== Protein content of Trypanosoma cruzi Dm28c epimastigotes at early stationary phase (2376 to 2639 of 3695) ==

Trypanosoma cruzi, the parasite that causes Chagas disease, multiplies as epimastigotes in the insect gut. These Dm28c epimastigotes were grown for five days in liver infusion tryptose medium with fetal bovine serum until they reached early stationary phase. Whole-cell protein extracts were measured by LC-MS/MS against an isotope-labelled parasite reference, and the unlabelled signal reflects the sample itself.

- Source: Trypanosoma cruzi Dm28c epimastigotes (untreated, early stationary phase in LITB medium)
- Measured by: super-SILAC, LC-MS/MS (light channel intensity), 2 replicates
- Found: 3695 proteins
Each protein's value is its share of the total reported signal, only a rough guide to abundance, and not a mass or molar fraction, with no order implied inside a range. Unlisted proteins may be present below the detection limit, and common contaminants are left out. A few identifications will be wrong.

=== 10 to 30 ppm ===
gene	protein
TCDM_00012	Roadblock/LAMTOR2 domain-containing protein
TCDM_00042	Uncharacterized protein
TCDM_00053	Uncharacterized protein
TCDM_00107	30S Ribosomal protein S17
TCDM_00217	RNA polymerase-associated protein LEO1
TCDM_00283	Uncharacterized protein
TCDM_00315	Uncharacterized protein
TCDM_00332	Peter pan protein
TCDM_00362	GPI inositol-deacylase
TCDM_00493	Ribosome biogenesis protein
TCDM_00497	J domain-containing protein
TCDM_00603	NADH-cytochrome b5 reductase
TCDM_00606	Uncharacterized protein
TCDM_00657	Nodulin-like domain-containing protein
TCDM_00692	C3H1-type domain-containing protein
TCDM_00699	RRM domain-containing protein
TCDM_00860	Protein kinase
TCDM_00873	Methyltransferase
TCDM_00884	Putative ATP-dependent RNA helicase
TCDM_00895	Cap-specific mRNA (nucleoside-2'-O-)-methyltransferase
TCDM_00926	Phosphatidylinositol 3-kinase
TCDM_00928	Uncharacterized protein
TCDM_00946	Uncharacterized protein
TCDM_00956	Transmembrane protein, conserved
TCDM_00972	Uncharacterized protein
TCDM_01022	Cytidyltransferase-like domain-containing protein
TCDM_01049	Midasin
TCDM_01088	Uncharacterized protein
TCDM_01103	BILBO1 N-terminal domain-containing protein
TCDM_01199	Vacuolar protein sorting-associated protein
TCDM_01218	Dolicholphosphate-mannose synthase
TCDM_01294	DNA helicase
TCDM_01374	Silent information regulator 2
TCDM_01389	NFACT RNA-binding domain-containing protein
TCDM_01413	Abnormal spindle-like microcephaly-associated protein ASH domain-containing protein
TCDM_01465	Uncharacterized protein
TCDM_01545	CWH43-like N-terminal domain-containing protein
TCDM_01596	Cilia- and flagella-associated protein 91
TCDM_01610	Phosphoglycerate mutase
TCDM_01626	Trichohyalin
TCDM_01636	ABC transporter
TCDM_01654	Present in the outer mitochondrial membrane proteome 5
TCDM_01753	Uncharacterized protein
TCDM_01806	Uncharacterized protein
TCDM_01813	EF-hand domain-containing protein
TCDM_01829	Uncharacterized protein
TCDM_01931	Protein kinase
TCDM_02021	U3 small nucleolar RNA-associated protein 13 C-terminal domain-containing protein
TCDM_02064	C3H1-type domain-containing protein
TCDM_02116	S-adenosylmethionine decarboxylase proenzyme
TCDM_02136	Mitogen-activated protein kinase 5
TCDM_02154	39S ribosomal protein L28
TCDM_02160	GRAM domain-containing protein
TCDM_02189	Aldehyde dehydrogenase
TCDM_02227	WDR36/Utp21 N-terminal domain-containing protein
TCDM_02245	Regulator of chromosome condensation 1-like protein
TCDM_02253	Cell division control protein 73 C-terminal domain-containing protein
TCDM_02311	60S ribosomal protein L7
TCDM_02338	Uncharacterized protein
TCDM_02362	Uncharacterized protein
TCDM_02533	Kinesin-like protein
TCDM_02539	Ubiquitin-conjugating enzyme e2
TCDM_02581	Kinesin-like protein
TCDM_02625	Uncharacterized protein
TCDM_02661	IQ calmodulin-binding protein
TCDM_02676	Dynein light intermediate chain
TCDM_02695	sn-1-specific diacylglycerol lipase
TCDM_02713	RNA-binding protein
TCDM_02743	Importin N-terminal domain-containing protein
TCDM_02797	ADP,ATP carrier protein 1
TCDM_02835	Cleavage and polyadenylation specificity factor
TCDM_02845	Peroxisome biogenesis factor 1
TCDM_02909	C2 domain-containing protein
TCDM_02956	Uncharacterized protein
TCDM_02993	C3H1-type domain-containing protein
TCDM_03059	Threonyl/alanyl tRNA synthetase SAD domain-containing protein
TCDM_03114	Uncharacterized protein
TCDM_03130	Ubiquitin hydrolase
TCDM_03363	Uncharacterized protein
TCDM_03374	Protein kinase domain-containing protein
TCDM_03419	Thiopurine S-methyltransferase
TCDM_03477	Choline/ethanolamine phosphotransferase (CEPT)
TCDM_03499	Defective in cullin neddylation protein
TCDM_03556	Adenylyl cyclase
TCDM_03611	Hydroxymethylglutaryl-CoA lyase
TCDM_03612	Hydroxymethylglutaryl-CoA lyase
TCDM_03675	Uncharacterized protein
TCDM_03714	Mitochondrial carrier protein
TCDM_03727	Uncharacterized protein
TCDM_03755	Ubiqitin hydrolase
TCDM_03814	Uncharacterized protein
TCDM_03835	Coenzyme Q-binding protein COQ10 START domain-containing protein
TCDM_03836	Uncharacterized protein
TCDM_03846	REH2 DRSM domain-containing protein
TCDM_03963	Uncharacterized protein
TCDM_04009	Elongation factor 2
TCDM_04045	Guanine nucleotide-binding protein subunit beta-like protein
TCDM_04076	Uncharacterized protein
TCDM_04224	Uncharacterized protein
TCDM_04255	Present in the outer mitochondrial membrane proteome 25
TCDM_04282	Uncharacterized protein
TCDM_04288	EF-hand domain-containing protein
TCDM_04293	Serine/threonine protein phosphatase
TCDM_04339	WW domain-containing protein
TCDM_04448	Uncharacterized protein
TCDM_04505	Uncharacterized protein
TCDM_04506	Cyclic nucleotide-binding domain-containing protein
TCDM_04521	Uncharacterized protein
TCDM_04546	EF-hand domain-containing protein
TCDM_04558	C3H1-type domain-containing protein
TCDM_04601	Mitochondrial exoribonuclease DSS-1
TCDM_04638	Uncharacterized protein
TCDM_04729	Dual specificity protein phosphatase
TCDM_04747	Uncharacterized protein
TCDM_04753	Uncharacterized protein
TCDM_04841	Uncharacterized protein
TCDM_04878	Uncharacterized protein
TCDM_04884	Large ribosomal subunit protein mL43
TCDM_04952	Serine/threonine-protein phosphatase 2A 55 kDa regulatory subunit B
TCDM_04964	Surface glycoprotein
TCDM_04996	SMP-LTD domain-containing protein
TCDM_05033	Integral membrane bound transporter domain-containing protein
TCDM_05046	Uncharacterized protein
TCDM_05057	PSP1 C-terminal domain-containing protein
TCDM_05089	Phosphatidylethanolamine-binding protein
TCDM_05091	Uncharacterized protein
TCDM_05107	Uncharacterized protein
TCDM_05200	Metallo-beta-lactamase domain-containing protein
TCDM_05220	Ribosomal protein S9
TCDM_05287	Uncharacterized protein
TCDM_05299	RING-type domain-containing protein
TCDM_05507	Uncharacterized protein
TCDM_05555	C2H2-type domain-containing protein
TCDM_05577	SCY1 protein kinase
TCDM_05644	Uncharacterized protein
TCDM_05781	As/Sb Reductase
TCDM_05805	Trypanosoma Tc-38 (p38) protein domain-containing protein
TCDM_05822	Uncharacterized protein
TCDM_05942	Ubiquitin fusion degardation protein
TCDM_05944	COP9 signalosome complex subunit 4
TCDM_06062	Transcription activator
TCDM_06086	CHAT domain-containing protein
TCDM_06142	Uncharacterized protein
TCDM_06165	Queuine tRNA-ribosyltransferase accessory subunit 2
TCDM_06177	Translation initiation factor beta propellor-like domain-containing protein
TCDM_06305	AB hydrolase-1 domain-containing protein
TCDM_06312	B box-type domain-containing protein
TCDM_06345	C2H2-type domain-containing protein
TCDM_06396	Translation initiation factor eIF2B subunit gamma
TCDM_06466	Uncharacterized protein
TCDM_06476	Uncharacterized protein
TCDM_06490	PIH1D1/2/3 CS-like domain-containing protein
TCDM_06501	Protein farnesyltransferase alpha subunit
TCDM_06568	ATP-dependent DEAD/H RNA helicase
TCDM_06572	G10 protein
TCDM_06575	Tyrosine specific protein phosphatase
TCDM_06589	Mitochondrial ribosomal protein S18
TCDM_06613	C3H1-type domain-containing protein
TCDM_06623	Flap endonuclease 1
TCDM_06669	U5 small nuclear ribonucleoprotein component
TCDM_06780	Enriched in surface-labeled proteome protein 15
TCDM_06797	Uncharacterized protein
TCDM_06809	Uncharacterized protein
TCDM_06910	Uncharacterized protein
TCDM_06937	Uncharacterized protein
TCDM_06947	Sigma-adaptin 3
TCDM_06955	UBA domain-containing protein
TCDM_07018	C2 domain-containing protein
TCDM_07053	Leucine rich repeat protein
TCDM_07055	Nitroreductase
TCDM_07092	DNA topoisomerase
TCDM_07219	Uncharacterized protein
TCDM_07250	PCIF1 WW domain-containing protein
TCDM_07296	Uncharacterized protein
TCDM_07348	PRP1 splicing factor N-terminal domain-containing protein
TCDM_07356	Uncharacterized protein
TCDM_07362	Superoxide dismutase
TCDM_07371	VASt domain-containing protein
TCDM_07556	Uncharacterized protein
TCDM_07557	JmjC domain-containing protein
TCDM_07575	CobW/HypB/UreG nucleotide-binding domain-containing protein
TCDM_07625	Uncharacterized protein
TCDM_07646	Selenoprotein F/M domain-containing protein
TCDM_07705	Polymerase nucleotidyl transferase domain-containing protein
TCDM_07808	Alcohol dehydrogenase-like N-terminal domain-containing protein
TCDM_07837	Surface antigen 2 (CA-2)
TCDM_07852	Uncharacterized protein
TCDM_07913	Uncharacterized protein
TCDM_07957	U3 small nucleolar RNA-associated protein 6 N-terminal domain-containing protein
TCDM_07990	3-ketoacyl-CoA thiolase
TCDM_08010	Xrn1 N-terminal domain-containing protein
TCDM_08012	Uncharacterized protein
TCDM_08109	Serine/threonine-protein phosphatase
TCDM_08157	Ubiquitin-protein ligase
TCDM_08206	Bms1-type G domain-containing protein
TCDM_08322	Vacuolar protein sorting-associated protein
TCDM_08324	Putative replication factor A, 51kDa subunit
TCDM_08342	Uncharacterized protein
TCDM_08384	UmuC domain-containing protein
TCDM_08395	Unspecified product
TCDM_08502	Uncharacterized protein
TCDM_08505	Uncharacterized protein
TCDM_08537	Uncharacterized protein
TCDM_08579	Serine/threonine-protein phosphatase 4 regulatory subunit 3-like central domain-containing protein
TCDM_08599	Putative pantothenate kinase subunit
TCDM_08605	Phopshatase
TCDM_08713	Inositol 1,4,5-trisphosphate receptor
TCDM_08771	AMP deaminase
TCDM_08790	Uncharacterized protein
TCDM_08806	Uncharacterized protein
TCDM_08897	RING-type E3 ubiquitin transferase
TCDM_08955	Oxidoreductase
TCDM_08980	3-oxoacyl-ACP reductase
TCDM_09002	Condensin subunit 1
TCDM_09120	Leucine-rich repeat protein (LRRP)
TCDM_09137	tRNA exportin
TCDM_09206	Uncharacterized protein
TCDM_09216	Protein kinase
TCDM_09277	Amastin
TCDM_09506	Glucose-1-phosphate adenylyltransferase/Bifunctional protein GlmU-like C-terminal hexapeptide domain-containing protein
TCDM_09735	Flagellum attachment zone protein 14
TCDM_09881	Calmodulin
TCDM_09885	Nucleolar complex protein 2
TCDM_10048	Uncharacterized protein
TCDM_10205	GPN-loop GTPase 3
TCDM_10493	Uncharacterized protein
TCDM_10500	Endonuclease/exonuclease/phosphatase domain-containing protein
TCDM_10626	Uncharacterized protein
TCDM_10684	Translation-associated element 2
TCDM_10725	Dispersed protein family protein 1
TCDM_10759	Sulfatase N-terminal domain-containing protein
TCDM_10760	Uncharacterized protein
TCDM_10942	Nodulin-like domain-containing protein
TCDM_11011	Uncharacterized protein
TCDM_11077	Retrotransposon hot spot (RHS) protein
TCDM_11087	Phosphatidate cytidylyltransferase
TCDM_11157	Phosphatidic acid phosphatase protein
TCDM_11206	Uncharacterized protein
TCDM_11535	Uncharacterized protein
TCDM_11994	Uncharacterized protein
TCDM_12313	Dispersed protein family protein 1 (DGF-1)
TCDM_12448	Cilia- and flagella-associated protein 58 central coiled coil domain-containing protein
TCDM_12801	Retrotransposon hot spot (RHS) protein
TCDM_13293	FG-GAP repeat protein
TCDM_13770	Adenylate kinase
TCDM_13782	Serine/threonine-protein phosphatase
TCDM_13877	Alpha/beta-hydrolase
TCDM_13915	Histone chaperone ASF1B
TCDM_13957	Dynein light chain roadblock
TCDM_14047	NAD-dependent deacetylase
TCDM_14087	Protein DPCD
TCDM_14125	Uncharacterized protein
TCDM_14167	t-SNARE coiled-coil homology domain-containing protein
TCDM_14323	Ras-related protein Rab21
TCDM_14334	RNA ligase (ATP)
TCDM_14385	Oxidoreductase
TCDM_14414	Uncharacterized protein
TCDM_14444	Vesicle-associated membrane protein
TCDM_14492	Uncharacterized protein
TCDM_14516	RNA-binding protein

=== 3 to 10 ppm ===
gene	protein name
TCDM_00582	GRIP domain-containing protein
TCDM_08641	ATP-dependent DEAD/H RNA helicase
TCDM_08920	Pre-mRNA-splicing factor SYF1
TCDM_09955	SAM-dependent methyltransferase TRM5/TYW2-type domain-containing protein